Sus scrofa XP_020922719.1 – LIM and SH3 domain protein 1 isoform X1

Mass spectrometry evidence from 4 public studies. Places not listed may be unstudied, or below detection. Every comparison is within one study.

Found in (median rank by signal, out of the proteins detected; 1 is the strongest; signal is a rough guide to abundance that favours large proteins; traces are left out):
  muscle satellite cells — no. 260 of 2700 (1 study)
  maxillary alveolar bone — no. 240 of 430 (1 study)
  mandibular alveolar bone — no. 260 of 400 (1 study)
  skeletal muscle — no. 1000 of 1800 (2 studies)
  heart — no. 1200 of 1700 (1 study)

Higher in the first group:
  differentiated vs proliferating, DMD [satellite cells isolated from skeletal muscle of 3-day-old pigs and expanded in culture]: 1.6-fold (n=4)
  DMD exon 52 deletion vs wild type, younger than 1 week [skeletal muscle of domestic pigs]: 1.9-fold (n=4)